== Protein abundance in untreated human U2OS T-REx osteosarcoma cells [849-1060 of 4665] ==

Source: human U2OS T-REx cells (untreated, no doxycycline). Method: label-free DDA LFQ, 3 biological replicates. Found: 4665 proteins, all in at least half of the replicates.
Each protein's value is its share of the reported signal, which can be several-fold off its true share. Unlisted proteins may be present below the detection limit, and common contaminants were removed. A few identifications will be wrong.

UBE2C (Ubiquitin-conjugating enzyme E2 C) [O00762]: 0.017%; HSBP1 (Heat shock factor-binding protein 1) [O75506]: 0.017%; UBE2Z (Ubiquitin-conjugating enzyme E2 Z) [Q9H832]: 0.017%; CORO1C (Coronin-1C) [Q9ULV4]: 0.017%; IDE (Insulin-degrading enzyme) [P14735]: 0.017%; PPAT (Amidophosphoribosyltransferase) [Q06203]: 0.017%; ATP6V1B2 (V-type proton ATPase subunit B, brain isoform) [P21281]: 0.017%; STOML2 (Stomatin-like protein 2, mitochondrial) [Q9UJZ1]: 0.017%.
BAG2 (BAG family molecular chaperone regulator 2) [O95816]: 0.017%; NPC2 (NPC intracellular cholesterol transporter 2) [P61916]: 0.017%; CFL2 (Cofilin-2) [Q9Y281]: 0.017%; TPD52L2 (Tumor protein D54) [O43399]: 0.017%; GLOD4 (Glyoxalase domain-containing protein 4) [Q9HC38]: 0.017%; SLIRP (SRA stem-loop-interacting RNA-binding protein, mitochondrial) [Q9GZT3]: 0.017%; STAT3 (Signal transducer and activator of transcription 3) [P40763]: 0.017%; ZW10 (Centromere/kinetochore protein zw10 homolog) [O43264]: 0.017%.
PTMS (Parathymosin) [P20962]: 0.017%; XRN2 (5'-3' exoribonuclease 2) [Q9H0D6]: 0.017%; NIPSNAP1 (Protein NipSnap homolog 1) [Q9BPW8]: 0.017%; PDS5A (Sister chromatid cohesion protein PDS5 homolog A) [Q29RF7]: 0.017%; SH3BGRL3 (SH3 domain-binding glutamic acid-rich-like protein 3) [Q9H299]: 0.017%; YARS2 (Tyrosine--tRNA ligase, mitochondrial) [Q9Y2Z4]: 0.017%; TBRG4 (FAST kinase domain-containing protein 4) [Q969Z0]: 0.017%; PABPC4 (Polyadenylate-binding protein 4) [Q13310]: 0.017%.
ENAH (Protein enabled homolog) [Q8N8S7]: 0.017%; UBXN1 (UBX domain-containing protein 1) [Q04323]: 0.017%; NUP93 (Nuclear pore complex protein Nup93) [Q8N1F7]: 0.017%; GNB2 (Guanine nucleotide-binding protein G(I)/G(S)/G(T) subunit beta-2) [P62879]: 0.017%; TCERG1 (Transcription elongation regulator 1) [O14776]: 0.017%; CD44 (CD44 antigen) [P16070]: 0.017%; ATXN2L (Ataxin-2-like protein) [Q8WWM7]: 0.017%; PDCD5 (Programmed cell death protein 5) [O14737]: 0.017%.
IMMT (MICOS complex subunit MIC60) [Q16891]: 0.017%; EIF4E (Eukaryotic translation initiation factor 4E) [P06730]: 0.017%; SUGT1 (Protein SGT1 homolog) [Q9Y2Z0]: 0.017%; GET3 (ATPase GET3) [O43681]: 0.017%; VAPB (Vesicle-associated membrane protein-associated protein B/C) [O95292]: 0.017%; UGGT1 (UDP-glucose:glycoprotein glucosyltransferase 1) [Q9NYU2]: 0.017%; ELOB (Elongin-B) [Q15370]: 0.016%; SUCLG1 (Succinate--CoA ligase [ADP/GDP-forming] subunit alpha, mitochondrial) [P53597]: 0.016%.
LYPLA2 (Acyl-protein thioesterase 2) [O95372]: 0.016%; CELF1 (CUGBP Elav-like family member 1) [Q92879]: 0.016%; HLA-A (HLA class I histocompatibility antigen, A alpha chain) [P04439]: 0.016%; CBR1 (Carbonyl reductase [NADPH] 1) [P16152]: 0.016%; MMS19 (MMS19 nucleotide excision repair protein homolog) [Q96T76]: 0.016%; DDX46 (Probable ATP-dependent RNA helicase DDX46) [Q7L014]: 0.016%; FKBP1A (Peptidyl-prolyl cis-trans isomerase FKBP1A) [P62942]: 0.016%; PDAP1 (28 kDa heat- and acid-stable phosphoprotein) [Q13442]: 0.016%.
NDC80 (Kinetochore protein NDC80 homolog) [O14777]: 0.016%; CTSD (Cathepsin D) [P07339]: 0.016%; ADRM1 (Proteasomal ubiquitin receptor ADRM1) [Q16186]: 0.016%; UROD (Uroporphyrinogen decarboxylase) [P06132]: 0.016%; PPP1R14B (Protein phosphatase 1 regulatory subunit 14B) [Q96C90]: 0.016%; APMAP (Adipocyte plasma membrane-associated protein) [Q9HDC9]: 0.016%; GSTZ1 (Maleylacetoacetate isomerase) [O43708]: 0.016%; MYDGF (Myeloid-derived growth factor) [Q969H8]: 0.016%.
VASP (Vasodilator-stimulated phosphoprotein) [P50552]: 0.016%; PFDN1 (Prefoldin subunit 1) [O60925]: 0.016%; USO1 (General vesicular transport factor p115) [O60763]: 0.016%; SSBP1 (Single-stranded DNA-binding protein, mitochondrial) [Q04837]: 0.016%; EIF2B1 (Translation initiation factor eIF2B subunit alpha) [Q14232]: 0.016%; HPRT1 (Hypoxanthine-guanine phosphoribosyltransferase) [P00492]: 0.016%; ARPC3 (Actin-related protein 2/3 complex subunit 3) [O15145]: 0.016%; MYG1 (MYG1 exonuclease) [Q9HB07]: 0.016%.
SNRPB/SNRPN (Small nuclear ribonucleoprotein-associated proteins B and B') [P14678]: 0.016%; ALDH2 (Aldehyde dehydrogenase, mitochondrial) [P05091]: 0.016%; FHL1 (Four and a half LIM domains protein 1) [Q13642]: 0.016%; RBP1 (Retinol-binding protein 1) [P09455]: 0.016%; ELAC2 (Zinc phosphodiesterase ELAC protein 2) [Q9BQ52]: 0.016%; SRP54 (Signal recognition particle subunit SRP54) [P61011]: 0.015%; S100A2 (Protein S100-A2) [P29034]: 0.015%; NUDT5 (ADP-sugar pyrophosphatase) [Q9UKK9]: 0.015%.
COPS2 (COP9 signalosome complex subunit 2) [P61201]: 0.015%; PFDN6 (Prefoldin subunit 6) [O15212]: 0.015%; RPL38 (Large ribosomal subunit protein eL38) [P63173]: 0.015%; TTLL12 (Tubulin--tyrosine ligase-like protein 12) [Q14166]: 0.015%; ARFGAP1 (ADP-ribosylation factor GTPase-activating protein 1) [Q8N6T3]: 0.015%; HEXIM1 (Protein HEXIM1) [O94992]: 0.015%; QPRT (Nicotinate-nucleotide pyrophosphorylase [carboxylating]) [Q15274]: 0.015%; MTPN (Myotrophin) [P58546]: 0.015%.
PAFAH1B2 (Platelet-activating factor acetylhydrolase IB subunit alpha2) [P68402]: 0.015%; PAFAH1B1 (Platelet-activating factor acetylhydrolase IB subunit beta) [P43034]: 0.015%; NUDT1 (Oxidized purine nucleoside triphosphate hydrolase) [P36639]: 0.015%; SMC3 (Structural maintenance of chromosomes protein 3) [Q9UQE7]: 0.015%; MATR3 (Matrin-3) [P43243]: 0.015%; BAG3 (BAG family molecular chaperone regulator 3) [O95817]: 0.015%; SPAG9 (C-Jun-amino-terminal kinase-interacting protein 4) [O60271]: 0.015%; AKAP12 (A-kinase anchor protein 12) [Q02952]: 0.015%.
GRB2 (Growth factor receptor-bound protein 2) [P62993]: 0.015%; SRM (Spermidine synthase) [P19623]: 0.015%; LPP (Lipoma-preferred partner) [Q93052]: 0.015%; NPLOC4 (Nuclear protein localization protein 4 homolog) [Q8TAT6]: 0.015%; RAD23B (UV excision repair protein RAD23 homolog B) [P54727]: 0.015%; TSNAX (Translin-associated protein X) [Q99598]: 0.015%; ARPC4 (Actin-related protein 2/3 complex subunit 4) [P59998]: 0.015%; NRDC (Nardilysin) [O43847]: 0.015%.
H1-10 (Histone H1.10) [Q92522]: 0.015%; PAPSS1 (Bifunctional 3'-phosphoadenosine 5'-phosphosulfate synthase 1) [O43252]: 0.015%; RPS28 (Small ribosomal subunit protein eS28) [P62857]: 0.015%; TRIP6 (Thyroid receptor-interacting protein 6) [Q15654]: 0.015%; LMNB1 (Lamin-B1) [P20700]: 0.015%; REXO2 (Oligoribonuclease, mitochondrial) [Q9Y3B8]: 0.015%; PTRH2 (Peptidyl-tRNA hydrolase 2, mitochondrial) [Q9Y3E5]: 0.015%; TRIP13 (Pachytene checkpoint protein 2 homolog) [Q15645]: 0.015%.
SNX8 (Sorting nexin-8) [Q9Y5X2]: 0.015%; SH3GL1 (Endophilin-A2) [Q99961]: 0.015%; SGTA (Small glutamine-rich tetratricopeptide repeat-containing protein alpha) [O43765]: 0.015%; PFKL (ATP-dependent 6-phosphofructokinase, liver type) [P17858]: 0.015%; GMFB (Glia maturation factor beta) [P60983]: 0.015%; COX5A (Cytochrome c oxidase subunit 5A, mitochondrial) [P20674]: 0.015%; CNP (2',3'-cyclic-nucleotide 3'-phosphodiesterase) [P09543]: 0.015%; EIF2B3 (Translation initiation factor eIF2B subunit gamma) [Q9NR50]: 0.015%.
SNX6 (Sorting nexin-6) [Q9UNH7]: 0.015%; SMYD5 (Protein-lysine N-trimethyltransferase SMYD5) [Q6GMV2]: 0.015%; CD9 (CD9 antigen) [P21926]: 0.015%; RAB6A (Ras-related protein Rab-6A) [P20340]: 0.015%; PPP2R2A (Serine/threonine-protein phosphatase 2A 55 kDa regulatory subunit B alpha isoform) [P63151]: 0.014%; PPT1 (Palmitoyl-protein thioesterase 1) [P50897]: 0.014%; KIF2C (Kinesin-like protein KIF2C) [Q99661]: 0.014%; PFN2 (Profilin-2) [P35080]: 0.014%.
ALYREF (THO complex subunit 4) [Q86V81]: 0.014%; HNRNPH1 (Heterogeneous nuclear ribonucleoprotein H) [P31943]: 0.014%; UNC13D (Protein unc-13 homolog D) [Q70J99]: 0.014%; PDHB (Pyruvate dehydrogenase E1 component subunit beta, mitochondrial) [P11177]: 0.014%; CYC1 (Cytochrome c1, heme protein, mitochondrial) [P08574]: 0.014%; NME7 (Nucleoside diphosphate kinase homolog 7) [Q9Y5B8]: 0.014%; RDH11 (Retinol dehydrogenase 11) [Q8TC12]: 0.014%; H0YC42 (Tumor protein D52): 0.014%.
SRSF2 (Serine/arginine-rich splicing factor 2) [Q01130]: 0.014%; SF3B4 (Splicing factor 3B subunit 4) [Q15427]: 0.014%; EPHA2 (Ephrin type-A receptor 2) [P29317]: 0.014%; USP15 (Ubiquitin carboxyl-terminal hydrolase 15) [Q9Y4E8]: 0.014%; SRRM2 (Serine/arginine repetitive matrix protein 2) [Q9UQ35]: 0.014%; SDHB (Succinate dehydrogenase [ubiquinone] iron-sulfur subunit, mitochondrial) [P21912]: 0.014%; SEC23IP (SEC23-interacting protein) [Q9Y6Y8]: 0.014%; PXN (Paxillin) [P49023]: 0.014%.
TIPRL (TIP41-like protein) [O75663]: 0.014%; SLC25A6 (ADP/ATP translocase 3) [P12236]: 0.014%; SEH1L (Nucleoporin SEH1) [Q96EE3]: 0.014%; OCIAD2 (OCIA domain-containing protein 2) [Q56VL3]: 0.014%; OXSR1 (Serine/threonine-protein kinase OSR1) [O95747]: 0.014%; TUBG1/TUBG2 (Tubulin gamma-1 chain) [P23258]: 0.014%; TMOD3 (Tropomodulin-3) [Q9NYL9]: 0.014%; UQCRC2 (Cytochrome b-c1 complex subunit 2, mitochondrial) [P22695]: 0.014%.
SRSF6 (Serine/arginine-rich splicing factor 6) [Q13247]: 0.014%; EZHIP (EZH inhibitory protein) [Q86X51]: 0.014%; DNAJC9 (DnaJ homolog subfamily C member 9) [Q8WXX5]: 0.014%; NFKB2 (Nuclear factor NF-kappa-B p100 subunit) [Q00653]: 0.014%; ANXA4 (Annexin A4) [P09525]: 0.014%; DDX21 (Nucleolar RNA helicase 2) [Q9NR30]: 0.014%; PRPF8 (Pre-mRNA-processing-splicing factor 8) [Q6P2Q9]: 0.014%; AP2A1 (AP-2 complex subunit alpha-1) [O95782]: 0.014%.
CPSF6 (Cleavage and polyadenylation specificity factor subunit 6) [Q16630]: 0.014%; RNPEP (Aminopeptidase B) [Q9H4A4]: 0.014%; COPE (Coatomer subunit epsilon) [O14579]: 0.014%; RAP1B (Ras-related protein Rap-1b) [P61224]: 0.014%; PSMD5 (26S proteasome non-ATPase regulatory subunit 5) [Q16401]: 0.013%; VPS29 (Vacuolar protein sorting-associated protein 29) [Q9UBQ0]: 0.013%; ROCK2 (Rho-associated protein kinase 2) [O75116]: 0.013%; ETFB (Electron transfer flavoprotein subunit beta) [P38117]: 0.013%.
DDT (D-dopachrome decarboxylase) [P30046]: 0.013%; UBE2M (NEDD8-conjugating enzyme Ubc12) [P61081]: 0.013%; ITPA (Inosine triphosphate pyrophosphatase) [Q9BY32]: 0.013%; LIMS1 (LIM and senescent cell antigen-like-containing domain protein 1) [P48059]: 0.013%; UPF1 (Regulator of nonsense transcripts 1) [Q92900]: 0.013%; AP2M1 (AP-2 complex subunit mu) [Q96CW1]: 0.013%; EIF2B4 (Translation initiation factor eIF2B subunit delta) [Q9UI10]: 0.013%; WBP11 (WW domain-binding protein 11) [Q9Y2W2]: 0.013%.
MOB1A (MOB kinase activator 1A) [Q9H8S9]: 0.013%; TMA7 (Translation machinery-associated protein 7) [Q9Y2S6]: 0.013%; ILVBL (2-hydroxyacyl-CoA lyase 2) [A1L0T0]: 0.013%; SCFD1 (Sec1 family domain-containing protein 1) [Q8WVM8]: 0.013%; IVD (Isovaleryl-CoA dehydrogenase, mitochondrial) [P26440]: 0.013%; PYCR2 (Pyrroline-5-carboxylate reductase 2) [Q96C36]: 0.013%; MRPS34 (Small ribosomal subunit protein mS34) [P82930]: 0.013%; MEMO1 (Protein MEMO1) [Q9Y316]: 0.013%.
S100A13 (Protein S100-A13) [Q99584]: 0.013%; ERC1 (ELKS/Rab6-interacting/CAST family member 1) [Q8IUD2]: 0.013%; SF3A2 (Splicing factor 3A subunit 2) [Q15428]: 0.013%; SLC7A5 (Large neutral amino acids transporter small subunit 1) [Q01650]: 0.013%; MAP2K3 (Dual specificity mitogen-activated protein kinase kinase 3) [P46734]: 0.013%; PAIP1 (Polyadenylate-binding protein-interacting protein 1) [Q9H074]: 0.013%; PCBD1 (Pterin-4-alpha-carbinolamine dehydratase) [P61457]: 0.013%; RRP12 (RRP12-like protein) [Q5JTH9]: 0.013%.
ALDOC (Fructose-bisphosphate aldolase C) [P09972]: 0.013%; RPIA (Ribose-5-phosphate isomerase) [P49247]: 0.013%; NMD3 (60S ribosomal export protein NMD3) [Q96D46]: 0.013%; PLPBP (Pyridoxal phosphate homeostasis protein) [O94903]: 0.013%; FLII (Protein flightless-1 homolog) [Q13045]: 0.013%; YTHDF2 (YTH domain-containing family protein 2) [Q9Y5A9]: 0.013%; OXCT1 (Succinyl-CoA:3-ketoacid coenzyme A transferase 1, mitochondrial) [P55809]: 0.013%; PPP3CA (Protein phosphatase 3 catalytic subunit alpha) [Q08209]: 0.013%.
LSM7 (U6 snRNA-associated Sm-like protein LSm7) [Q9UK45]: 0.013%; FARSB (Phenylalanine--tRNA ligase beta subunit) [Q9NSD9]: 0.013%; CRYZ (Quinone oxidoreductase) [Q08257]: 0.013%; CCDC124 (Coiled-coil domain-containing protein 124) [Q96CT7]: 0.012%; LGALS3 (Galectin-3) [P17931]: 0.012%; SMARCA4 (SWI/SNF-related matrix-associated actin-dependent regulator of chromatin subfamily A member 4) [P51532]: 0.012%; MYOF (Myoferlin) [Q9NZM1]: 0.012%; SNX12 (Sorting nexin-12) [Q9UMY4]: 0.012%.
SRSF3 (Serine/arginine-rich splicing factor 3) [P84103]: 0.012%; TMX1 (Thioredoxin-related transmembrane protein 1) [Q9H3N1]: 0.012%; OGFR (Opioid growth factor receptor) [Q9NZT2]: 0.012%; XPNPEP1 (Xaa-Pro aminopeptidase 1) [Q9NQW7]: 0.012%; KPNA4 (Importin subunit alpha-3) [O00629]: 0.012%; HSPBP1 (Hsp70-binding protein 1) [Q9NZL4]: 0.012%; TATDN1 (Deoxyribonuclease TATDN1) [Q6P1N9]: 0.012%; BOP1 (Ribosome biogenesis protein BOP1) [Q14137]: 0.012%.
IPO9 (Importin-9) [Q96P70]: 0.012%; NIBAN2 (Protein Niban 2) [Q96TA1]: 0.012%; PSMD4 (26S proteasome non-ATPase regulatory subunit 4) [P55036]: 0.012%; ARPC2 (Actin-related protein 2/3 complex subunit 2) [O15144]: 0.012%.